## Succinate dehydrogenase flavoprotein subunit (sdhA) in Rhizobium favelukesii [W6RGS9]

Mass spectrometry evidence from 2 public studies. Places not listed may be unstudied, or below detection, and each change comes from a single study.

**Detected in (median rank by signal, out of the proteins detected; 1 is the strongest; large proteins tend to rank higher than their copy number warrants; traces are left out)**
- cultured cells	#410 of 3300 (1 study)

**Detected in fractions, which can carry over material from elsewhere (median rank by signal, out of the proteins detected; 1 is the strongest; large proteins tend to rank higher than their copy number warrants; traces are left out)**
- cultured cells, membranes	#78 of 2800 (1 study)
- cultured cells, cytosol	#220 of 1800 (1 study)